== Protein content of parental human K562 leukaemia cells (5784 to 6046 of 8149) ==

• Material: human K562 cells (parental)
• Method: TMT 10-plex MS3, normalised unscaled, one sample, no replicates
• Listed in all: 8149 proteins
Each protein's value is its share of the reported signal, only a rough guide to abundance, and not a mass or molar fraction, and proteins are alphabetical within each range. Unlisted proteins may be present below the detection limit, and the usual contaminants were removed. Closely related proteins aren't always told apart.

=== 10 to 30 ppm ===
• ACOX3
• AFG1L
• AGPAT4
• AHCYL2
• AL021546.1
• ALG8
• ANKRD26
• ANKRD40
• ANKRD50
• AP1S2
• AP5B1
• ARAP3
• ARG2
• ARL14EP
• ARL6IP6
• ASB6
• ASNSD1
• ASXL2
• ATF7
• ATP5S
• AUH
• AZI2
• BRF1
• C10orf88
• C20orf24
• C7orf43
• C8orf59
• CAMK1
• CARD9
• CASP1
• CASS4
• CCDC115
• CCDC117
• CCNL1
• CD53
• CDS2
• CECR2
• CENPO
• CEP95
• CHCHD6
• CHPF2
• CLEC11A
• CLK2
• CLK3
• COQ6
• CPNE7
• CROT
• CTNNBIP1
• CTSS
• CYB5A
• CYB5R2
• CYBA
• CYBRD1
• DDHD1
• DESI2
• DFFB
• DGKD
• DGKE
• DGUOK
• DPM3
• DPP8
• DSTYK
• DXO
• EAF1
• EFCAB14
• EIF4EBP2
• ENTPD5
• EOGT
• ERF
• ESRRA
• EXOG
• FAM129C
• FAM133B
• FAM210B
• FAM213A
• FAM3A
• FANCB
• FANCG
• FARP2
• FBRS
• FBXO28
• FBXO45
• FDX2
• FGFR1OP2
• FOXO3
• FUT8
• GBA2
• GCA
• GEMIN6
• GGT7
• GMEB2
• GNG12
• GTF3C6
• HAGHL
• HDHD3
• HLA-C
• HLA-DPB1
• HMGCR
• HPS4
• HSCB
• HUS1
• IFI30
• IGLL1
• IL18
• INPP5F
• INPP5K
• IPCEF1
• IQSEC2
• ITPK1
• ITPR2
• JAK3
• JMJD4
• JUNB
• KCTD10
• KCTD5
• KIAA1324L
• L3MBTL2
• LAMTOR4
• LETMD1
• LPIN2
• LRRC41
• LYSMD1
• MACC1
• MACF1
• MAD2L2
• MAP2K6
• MAPK7
• MAPKAP1
• MAST3
• MBIP
• MCEE
• MCTP2
• MICAL2
• MLF2
• MMADHC
• MOB2
• MPPED2
• MRPL18
• MRPL20
• MRPL27
• MRPL52
• MRPL55
• MRPL57
• MSRB2
• MTFP1
• MTIF3
• NDOR1
• NEK2
• NEXN
• NFATC1
• NHLRC3
• NKAPD1
• NUDT15
• NXT1
• OGFOD2
• OSBPL1A
• PALM3
• PANK3
• PANX1
• PATZ1
• PCGF1
• PCLAF
• PDE4DIP
• PDSS1
• PEX13
• PHC3
• POMK
• POP7
• PPIA
• PRDM15
• PTAR1
• PTEN
• PYROXD1
• PYURF
• RAD51C
• RAG1
• RALGPS2
• RASGRP2
• RASSF2
• RASSF3
• RBBP9
• RBL2
• RETREG3
• RNF168
• RNF185
• RP9
• SAMD1
• SAV1
• SCG3
• SCLT1
• SDR39U1
• SEC14L1
• SEC22A
• SECISBP2
• SELENOS
• SEMA4D
• SENP5
• SERPINF1
• SFN
• SFXN4
• SIRT3
• SLC25A30
• SLC25A33
• SLC27A6
• SLC30A7
• SLC38A7
• SLC38A9
• SLC39A8
• SLX4
• SMYD4
• SNTA1
• SNX11
• SNX14
• SNX16
• SORBS3
• SP140L
• SP4
• SPARC
• SRR
• STARD10
• TAF10
• TBCK
• TEAD3
• TERF1
• TEX11
• TFAP4
• THTPA
• TMEM147
• TMEM181
• TMEM230
• TMEM50A
• TMTC3
• TOP1MT
• TSSC4
• TTC17
• TTC9C
• TUBA8
• UBE2B
• UGT8
• UNC119
• URGCP
• USF1
• USP37
• USP46
• USP6NL
• UXS1
• VEZF1
• VPS13B
• VTI1A
• VWDE
• YIF1B
• YIPF5
• ZBED1
• ZBTB14
• ZBTB34
• ZC3H3
• ZC3HAV1L
• ZDHHC3
• ZFYVE9
• ZNF146
• ZNF574
• ZNF655
• ZNRF2